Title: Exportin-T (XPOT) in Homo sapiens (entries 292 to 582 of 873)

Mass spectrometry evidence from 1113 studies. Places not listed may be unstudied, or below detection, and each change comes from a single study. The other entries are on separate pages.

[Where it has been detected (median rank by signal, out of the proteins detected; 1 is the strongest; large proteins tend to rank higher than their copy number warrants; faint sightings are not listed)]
* MDA-MB-231 cells  #1500 of 4800 (30 studies, middle half 1200 to 2000)
* OE33 cells  #1400 of 4600 (2 studies, 1400 to 1500)
* olfactory bulb  #1200 of 3000 (2 studies)
* imBMEP-A cells  #1300 of 3500 (1 study)
* dentate gyrus  #1500 of 4900 (1 study)
* CD8+ CAR-T cells  #1700 of 6400 (1 study)
* iPSC-derived myoblasts  #1600 of 5700 (1 study)
* memory T cells  #1600 of 5500 (1 study)
* NCH82 cells  #1100 of 2600 (1 study)
* TT cells  #2000 of 8100 (1 study)
* OPM-2 cells  #2000 of 8100 (1 study)
* Caco-2 cells (Homo sapiens with Severe acute respiratory syndrome coronavirus 2)  #1600 of 5200 (3 studies, 1300 to 1900)
* LNCaP-abl cells  #940 of 1900 (1 study)
* CD34+ bone marrow cells  #1400 of 4100 (1 study)
* T24 cells  #1700 of 6400 (2 studies, 1700 to 1800)
* Panc-1 cells  #1700 of 6200 (6 studies, 800 to 2900)
* C-33 A cells  #810 of 1400 (1 study)
* LS180 cells  #2300 of 11000 (1 study)
* SW620 cells  #1800 of 6700 (4 studies, 1200 to 2000)
* 2-cell embryo  #1700 of 6100 (1 study)
* ECRF24 cells  #1300 of 3300 (1 study)
* OMM2.5 cells  #1300 of 3400 (1 study)
* T cells  #1400 of 3900 (6 studies, 300 to 1700)
* T-ALL cells  #1900 of 7500 (1 study)
* sperm  #1300 of 3300 (8 studies, middle half 900 to 1500)
* Ishikawa cells  #1600 of 5400 (2 studies, 1300 to 1900)
* SD-1 cells  #1700 of 5700 (1 study)
* patient-derived tumoroids  #1800 of 6600 (1 study)
* SK-MEL-28 cells  #1900 of 7000 (2 studies, 1500 to 2200)
* OCI-AML3 cells  #1500 of 4300 (3 studies, 1300 to 2000)
* A549 cells (Homo sapiens with Influenza A virus)  #1900 of 7100 (4 studies, 890 to 2600)
* intestinal epithelial cell monolayers  #1700 of 5500 (1 study)
* Purkinje cells  #1300 of 3400 (1 study)
* HepG2 cells  #1800 of 6400 (18 studies, middle half 1400 to 2400)
* HUVEC  #1800 of 6500 (5 studies, 1700 to 1900)
* keratinocytes  #1400 of 4100 (4 studies, 1200 to 2900)
* BE(2)-C cells  #1700 of 5400 (2 studies, 1600 to 1800)
* limbal epithelial stem cells  #1400 of 4100 (1 study)
* jejunal enteroids  #1900 of 6700 (1 study)
* brain organoids (Homo sapiens with Oropouche virus)  #1600 of 5200 (1 study)
* NCI-H1650 cells  #1300 of 3300 (1 study)
* liver endothelial cells  #2100 of 8400 (1 study)
* NCI-H1975 cells  #1700 of 5500 (2 studies, 1600 to 1800)
* HepAD38 cells  #1500 of 4400 (1 study)
* H1299 cells  #2000 of 7300 (3 studies, 1400 to 3100)
* SU.86.86 cells  #2000 of 7900 (1 study)
* lung microvascular endothelial cells  #1600 of 4600 (1 study)
* A431 cells  #2100 of 7900 (3 studies, 1300 to 2800)
* pluripotent stem cells  #1700 of 5600 (1 study)
* THP-1 macrophages  #1600 of 4800 (8 studies, middle half 1100 to 1800)
* HEL cells  #1700 of 5500 (1 study)
* blood outgrowth endothelial cells  #2100 of 8300 (1 study)
* DAOY cells  #1800 of 5900 (2 studies, 970 to 2600)
* U251 cells  #1900 of 6600 (2 studies)
* articular chondrocytes  #2000 of 7200 (1 study)
* aortic endothelial cells  #1800 of 6100 (2 studies, 1600 to 2100)
* prostate cancer cells  #2100 of 8400 (2 studies, 1800 to 2400)
* Huh7 xenograft tumor (Homo sapiens with Mus musculus)  #1600 of 4400 (1 study)
* C1R cells  #1100 of 2200 (1 study)
* Flp-In T-REx 293 cells  #2100 of 8300 (1 study)
* GP2d cells  #1900 of 6200 (1 study)
* VCaP cells  #1900 of 6300 (2 studies, 1600 to 2200)
* induced regulatory T cells  #1400 of 3500 (1 study)
* ARPE-19 cells  #1900 of 6600 (2 studies, 1800 to 2000)
* hTERT RPE-1 cells  #2000 of 7100 (3 studies, 900 to 2200)
* naive T cells  #1700 of 5400 (1 study)
* Hs 578T cells  #1800 of 5600 (2 studies)
* SCC13 cells  #1600 of 4400 (1 study)
* THP-1 cells (Homo sapiens with Semliki Forest virus)  #1700 of 4900 (1 study)
* lung endothelial cells  #2200 of 8500 (1 study)
* brainstem  #1500 of 4000 (1 study)
* adipocytes  #1500 of 3700 (2 studies, 1300 to 1600)
* kidney endothelial cells  #2200 of 8500 (1 study)
* Expi293F cells  #1400 of 3400 (1 study)
* WM239A cells  #2000 of 7200 (1 study)
* SUP-T1 cells  #1200 of 2700 (2 studies, 1000 to 1500)
* leukemic stem/progenitor cells  #2100 of 7800 (1 study)
* cholangiocytes  #2100 of 7500 (1 study)
* bone marrow reticulocytes  #1000 of 1700 (1 study)
* Caco-2 cells  #1700 of 5200 (5 studies, 1300 to 2700)
* endothelial colony forming cells  #2200 of 8300 (1 study)
* SUIT-2 cells  #1100 of 2100 (1 study)
* EGI-1 cells  #1800 of 5800 (1 study)
* MEG-01 cells  #2100 of 7300 (2 studies, 1700 to 2500)
* SQ20B cells  #1400 of 3200 (1 study)
* RT-112 cells  #1200 of 2600 (2 studies, 760 to 1700)
* entorhinal cortex  #1700 of 4800 (1 study)
* CA1 region of hippocampus  #1800 of 5300 (1 study)
* A549-ACE2 cells (Homo sapiens with Severe acute respiratory syndrome coronavirus 2)  #1900 of 5700 (3 studies, 1200 to 3100)
* LGG275 astrocytoma cells  #1800 of 5300 (1 study)
* myotubes  #1400 of 3500 (2 studies, 1000 to 1900)
* vertebra  #1900 of 5700 (1 study)
* glioblastoma stem cells  #1400 of 3400 (1 study)
* KGN cells  #1600 of 4100 (3 studies, 1200 to 2000)
* ChiPS4 cells  #1500 of 3900 (1 study)
* neural progenitor cells  #2100 of 7300 (3 studies, 1500 to 2900)
* coronary artery endothelial cells  #1700 of 4800 (1 study)
* NIH:OVCAR-3 cells  #1700 of 4900 (1 study)
* Caki-2 cells  #1400 of 3300 (1 study)
* SKOV3-IP1 cells  #2000 of 6300 (1 study)
* C-28/I2 cells  #1500 of 3800 (1 study)
* OKF6/TERT1 cells  #1600 of 4100 (1 study)
* enteroids  #2000 of 6300 (1 study)
* Huh-7 Lunet cells  #1300 of 2700 (1 study)
* Merkel cell carcinoma xenograft tumor (Homo sapiens with Mus musculus)  #2600 of 11000 (1 study)
* neural stem cells  #2300 of 8400 (2 studies, 2200 to 2400)
* WPMY-1 cells  #1400 of 3100 (1 study)
* bone marrow leukemic blasts  #1200 of 2200 (1 study)
* CaOV3 cells  #1800 of 5000 (1 study)
* dermal lymphatic endothelial cells  #1700 of 4600 (1 study)
* germinal vesicle oocytes  #2000 of 6000 (1 study)
* blood neutrophils  #1600 of 4000 (7 studies, 710 to 2200)
* HT-29 cells  #2200 of 7500 (5 studies, 2100 to 4100)
* iPSC-derived macrophages  #1900 of 5300 (3 studies, 1600 to 2900)
* paraganglioma  #1500 of 3500 (1 study)
* iPSC-derived dopaminergic neurons  #2400 of 8800 (1 study)
* H292 cells  #1100 of 1700 (1 study)
* RPTEC/TERT1 cells  #1600 of 4000 (1 study)
* SK-MEL-2 cells  #2100 of 6600 (1 study)
* synovial membrane  #2200 of 7000 (1 study)
* SW480 cells  #2100 of 6700 (8 studies, middle half 1600 to 2200)
* hematopoietic stem cells  #1500 of 3500 (1 study)
* medulloblastoma tumor  #2400 of 8300 (1 study)
* aortic smooth muscle cells  #1900 of 5300 (1 study)
* pancreas  #1800 of 4500 (5 studies, 1600 to 3500)
* pancreatic stroma  #1900 of 5300 (1 study)
* QH cells  #1600 of 3500 (1 study)
* peripheral blood mononuclear cells  #2000 of 6100 (4 studies, 1900 to 3300)
* fibroblasts (Homo sapiens with Human betaherpesvirus 5)  #2200 of 6900 (1 study)
* pelvis  #1900 of 5400 (1 study)
* Hs 766T cells  #1200 of 2100 (1 study)
* triple-negative breast cancer cells  #1300 of 2300 (1 study)
* NCI-H2030 cells  #2000 of 5600 (2 studies, 1900 to 2100)
* LN-18 cells  #1300 of 2300 (1 study)
* MOLT-4 cells  #2000 of 5600 (2 studies, 1300 to 2600)
* brain  #1900 of 5100 (3 studies, 1500 to 2200)
* Capan-2 cells  #1900 of 4900 (1 study)
* SCaBER cells  #1900 of 5400 (1 study)
* HFF-1 cells  #1900 of 5400 (3 studies, 1700 to 2400)
* melanoma  #2300 of 7300 (3 studies, 940 to 3100)
* pericytes  #2200 of 6500 (1 study)
* MUTZ-3 cells  #1700 of 4200 (1 study)
* mammary xenograft tumor (Homo sapiens with Mus musculus)  #2400 of 8100 (1 study)
* neuroblastoma cells  #1400 of 2700 (2 studies, 970 to 1800)
* RKO cells  #2100 of 5900 (7 studies, 220 to 3500)
* HUVEC-CS cells  #2100 of 5900 (1 study)
* embryoid bodies  #2300 of 7200 (1 study)
* OE19 cells  #1500 of 3200 (1 study)
* renal proximal tubular epithelial cells (Homo sapiens with BK polyomavirus)  #2400 of 7500 (1 study)
* SEM cells  #2400 of 8100 (1 study)
* peripheral blood AML blasts  #2000 of 5500 (1 study)
* SiHa cells (Homo sapiens with Human papillomavirus type 16)  #1700 of 3900 (1 study)
* renal proximal tubular epithelial cells  #2400 of 7500 (1 study)
* AGS cells  #2000 of 5300 (3 studies, 2000 to 3100)
* perirhinal cortex  #1900 of 4900 (1 study)
* HD-MB03 cells  #1800 of 4300 (2 studies, 1400 to 2200)
* epidermis of skin equivalent  #1700 of 3700 (1 study)
* colon organoids  #2000 of 5400 (2 studies, 1600 to 2400)
* pancreatic tumor  #2500 of 8200 (2 studies, 1600 to 3500)
* urothelial tumoroids  #1700 of 3800 (1 study)
* cancer-associated fibroblasts  #2300 of 6700 (2 studies, 1900 to 2700)
* hippocampus  #2000 of 5000 (2 studies, 1600 to 2300)
* lung  #2400 of 7300 (4 studies, 1300 to 3900)
* skin organoid epidermis  #2400 of 7100 (1 study)
* CD4+ CAR-T cells  #2000 of 5100 (1 study)
* AML cells  #2200 of 5800 (4 studies, 230 to 3400)
* lung tumor  #1900 of 4700 (5 studies, 1600 to 3800)
* DLD-1 cells  #2300 of 6600 (5 studies, 1600 to 2700)
* Burkitt lymphoma tumor  #2000 of 4900 (1 study)
* HSMM-C3 cells  #1800 of 4100 (1 study)
* LP-1 cells  #2600 of 8100 (1 study)
* HCT116 cells  #2100 of 5700 (28 studies, middle half 1700 to 2800)
* KG-1 cells  #2200 of 6000 (1 study)
* skull  #1800 of 4200 (2 studies, 1600 to 2100)
* ventricular zone  #1400 of 2600 (1 study)
* A549 cells (Homo sapiens with Severe acute respiratory syndrome coronavirus 2)  #2100 of 5200 (2 studies, 1300 to 2800)
* trophoblast stem cells  #2100 of 5200 (2 studies, 1700 to 2400)
* head and neck squamous cell carcinoma tumor  #2800 of 9200 (1 study)
* HFFF-TERT fibroblasts (Homo sapiens with Human betaherpesvirus 5)  #2400 of 7000 (2 studies, 1800 to 3100)
* neutrophils  #1600 of 3100 (4 studies, 1200 to 2100)
* HFFF-TERT fibroblasts (Homo sapiens with human cytomegalovirus)  #2200 of 5800 (1 study)
* myoblasts  #1500 of 2700 (2 studies, 970 to 2000)
* SW1710 cells  #1500 of 2500 (1 study)
* brain microvascular endothelial cells  #2000 of 4900 (5 studies, 1800 to 3400)
* urothelial tumor cells  #1800 of 3700 (1 study)
* testis  #2200 of 5700 (1 study)
* hepatocyte-like cells  #1700 of 3300 (1 study)
* CD8+ T cell clones  #1600 of 2800 (1 study)
* monocytes (Homo sapiens with Zika virus)  #1600 of 2800 (1 study)
* JSQ-3 cells  #1700 of 3300 (1 study)
* iPSC-derived midbrain dopaminergic neurons  #2400 of 6800 (2 studies, 2000 to 2800)
* teratoma  #1700 of 3400 (1 study)
* colorectal tumor  #2300 of 6100 (3 studies, 2100 to 3900)
* substantia nigra  #2100 of 5000 (2 studies, 2100 to 2200)
* pericytes (Homo sapiens with Human immunodeficiency virus 1 with Severe acute respiratory syndrome coronavirus 2)  #2400 of 6500 (1 study)
* IGROV1 cells  #2100 of 5200 (1 study)
* cultured adipocytes  #2300 of 6000 (1 study)
* A549-ACE2 cells  #2300 of 5700 (3 studies, 1100 to 2700)
* exocrine pancreas parenchyma  #2300 of 5900 (1 study)
* 3D bone model  #1700 of 3300 (1 study)
* breast tumor  #1900 of 4100 (3 studies, 1500 to 2100)
* H226 cells  #1700 of 3100 (1 study)
* skin mast cells  #1600 of 2900 (1 study)
* HMC3 cells  #2800 of 8100 (2 studies, 940 to 4600)
* 143B cells  #2100 of 4500 (1 study)
* KG-1a cells  #2400 of 6000 (1 study)
* C3A cells  #1800 of 3400 (1 study)
* cardiac fibroblasts  #1500 of 2400 (1 study)
* cerebral cortex  #2300 of 5500 (4 studies, 2000 to 2700)
* adipose-derived stem cells  #1700 of 3100 (1 study)
* pericytes (Homo sapiens with Severe acute respiratory syndrome coronavirus 2)  #2500 of 6500 (1 study)
* skin  #2100 of 4700 (5 studies, 1700 to 3300)
* stem cell-derived cardiomyocyte aggregates  #2000 of 4000 (1 study)
* granulosa cells  #2200 of 5200 (2 studies, 2200 to 2300)
* iPSC-derived astrocytes  #2600 of 6800 (4 studies, 2000 to 3300)
* PL45 cells  #1600 of 2500 (1 study)
* brown adipocytes  #1700 of 3100 (1 study)
* acute myeloid leukemia cells  #2100 of 4300 (1 study)
* cancer cell lines  #2600 of 6900 (2 studies, 1400 to 3900)
* internal thoracic artery endothelial cells  #1700 of 3000 (1 study)
* epidermis  #1600 of 2600 (1 study)
* monocytes  #1700 of 2800 (1 study)
* temporal cortex  #2200 of 4800 (2 studies, 1900 to 2500)
* blastocyst  #2400 of 5800 (1 study)
* breast  #2600 of 6600 (2 studies, 2400 to 2800)
* cortical plate  #1600 of 2600 (1 study)
* intrahepatic cholangiocarcinoma cell lines  #1700 of 2700 (1 study)
* medulla oblongata  #1700 of 2900 (1 study)
* cardiac organoids  #2300 of 5200 (2 studies, 1800 to 2900)
* parietal cortex  #2000 of 3700 (1 study)
* OVCAR-3 cells  #3000 of 8700 (2 studies, 2000 to 4100)
* HLE-B3 cells  #2200 of 4600 (1 study)
* differentiated neurons  #1800 of 3200 (1 study)
* RC-K8 cells  #2900 of 7800 (1 study)
* soleus muscle  #2500 of 5800 (1 study)
* iPSC-derived cardiomyocytes  #2700 of 6500 (3 studies, 2100 to 3500)
* MDA-MB-415 cells  #2100 of 4000 (1 study)
* SW48 cells  #1900 of 3400 (1 study)
* CD34+ hematopoietic stem/progenitor cells  #2800 of 7000 (1 study)
* HFF-1 cells (Homo sapiens with Human betaherpesvirus 5)  #2400 of 5100 (1 study)
* podocytes  #1800 of 2900 (1 study)
* colon  #2300 of 4800 (3 studies, 2200 to 3900)
* CD4+ T cells  #2900 of 7700 (2 studies, 1600 to 4200)
* frontal cortex  #2100 of 3900 (4 studies, 1300 to 2600)
* KM12C cells  #2700 of 6800 (1 study)
* SNU-387 cells  #2600 of 6300 (2 studies, 2600 to 2700)
* neuroepithelial stem cells  #1900 of 3200 (1 study)
* SCC61 cells  #1900 of 3300 (1 study)
* NCI-H838 cells  #1900 of 3100 (1 study)
* adipose tissue mast cells  #1800 of 3000 (1 study)
* hESC-derived organoids  #2900 of 7200 (1 study)
* MelJuSo cells  #2400 of 5000 (2 studies, 920 to 3900)
* chronic lymphocytic leukemia cells  #2100 of 3800 (3 studies, 1700 to 2400)
* NCI-H23 cells  #2500 of 5400 (2 studies, 790 to 4200)
* premotor cortex  #2100 of 3700 (1 study)
* lung adenocarcinoma cells  #2900 of 7100 (2 studies, 2300 to 3500)
* trophectoderm stem cells  #1900 of 3000 (1 study)
* double-positive cells  #2600 of 5800 (1 study)
* skin-derived mast cells  #2200 of 4100 (1 study)
* A431/CCKBR cells  #2000 of 3500 (1 study)
* hippocampal graft (Homo sapiens with Mus musculus)  #3000 of 7600 (1 study)
* HMEC-1 cells  #2000 of 3300 (1 study)
* high-grade glioma  #2400 of 4600 (1 study)
* THP-1 cells (Homo sapiens with Mycobacterium marinum)  #1900 of 3100 (1 study)
* neural stem cell spheroids  #1800 of 2600 (1 study)
* NLF cells  #2100 of 3600 (1 study)
* ovarian carcinoma  #2400 of 4400 (1 study)
* kidney organoids  #2100 of 3500 (1 study)
* bronchial epithelial cells  #2100 of 3600 (2 studies, 1100 to 3100)
* ERα-CALUX cells  #2500 of 4700 (1 study)
* KM12L4a cells  #2700 of 5600 (1 study)
* myoblasts (Homo sapiens with Zika virus)  #2000 of 3300 (1 study)
* esophagus  #2700 of 5800 (3 studies, 710 to 3000)
* RH36 cells  #2300 of 4300 (1 study)
* BT-20 cells  #2800 of 6000 (2 studies, 2400 to 3200)
* intestinal organoid monolayers (Homo sapiens with microbial community)  #2900 of 6300 (1 study)
* platelets  #2100 of 3500 (3 studies, 2000 to 2400)
* pancreatic islets  #3000 of 6900 (1 study)
* carotid atherosclerotic plaque  #2400 of 4400 (1 study)
* exocrine pancreas  #2800 of 5800 (2 studies, 2400 to 3200)
* intracellular in epithelial cells (Pseudomonas aeruginosa with Homo sapiens)  #2400 of 4200 (1 study)
* monocyte-derived macrophages  #2800 of 5900 (3 studies, 2300 to 3100)
* cerebellum  #2300 of 3700 (4 studies, 1700 to 2600)
* KCNR cells  #3400 of 8700 (1 study)
* microglia  #3100 of 7200 (1 study)
* colon cancer cells  #2900 of 6100 (1 study)
* HGEK-16 gingival keratinocytes (Homo sapiens with Aggregatibacter aphrophilus)  #2100 of 3300 (1 study)
* KURAMOCHI cells  #2600 of 5100 (1 study)
* H9 embryonic stem cells  #2500 of 4600 (1 study)
* neurons  #2800 of 5800 (1 study)
* frontal lobe  #2000 of 2900 (1 study)